## Bos taurus NDUFB9 (NADH dehydrogenase [ubiquinone] 1 beta subcomplex subunit 9)

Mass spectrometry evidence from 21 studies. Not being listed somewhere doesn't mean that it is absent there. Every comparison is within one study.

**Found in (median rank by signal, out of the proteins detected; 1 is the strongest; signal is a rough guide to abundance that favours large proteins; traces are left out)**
* myoblasts  rank 220 of 4800 (1 study)
* sperm  rank 320 of 1700 (3 studies, 270 to 390)
* skeletal muscle  rank 450 of 940 (1 study)
* cerebral cortex  rank 570 of 1200 (1 study)
* kidney  rank 1200 of 5200 (1 study)
* longissimus thoracis muscle  rank 420 of 600 (1 study)
* arcuate nucleus  rank 1300 of 4300 (1 study)
* rumen epithelium  rank 1200 of 3000 (1 study)
* anterior pituitary  rank 1500 of 3800 (1 study)
* 4-6 cell embryo  rank 1000 of 1600 (1 study)
* granulosa cells  rank 1600 of 4100 (1 study)
* 8-12 cell embryo  rank 1100 of 1600 (1 study)
* endometrial epithelial cells  rank 1100 of 1700 (1 study)
* testis  rank 1800 of 4400 (1 study)
* embryo  rank 1200 of 1700 (1 study)
* blastocyst  rank 1400 of 2200 (2 studies, 1300 to 1400)

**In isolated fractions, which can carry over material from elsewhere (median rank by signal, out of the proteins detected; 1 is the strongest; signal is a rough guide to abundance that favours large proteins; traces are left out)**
* heart, mitochondria  rank 49 of 3500 (1 study)
* retinal rod outer segment discs, membranes  rank 97 of 380 (1 study)
* rod outer segments, membranes  rank 600 of 2900 (1 study)

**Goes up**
* corpus luteum of German Fleckvieh dairy cows; estrous cycle day 8-12 vs day 5-7: 1.6-fold (n=8)

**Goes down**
* corpus luteum of German Fleckvieh dairy cows; pregnancy month >7 vs month 1-2: 2.8-fold (n=8)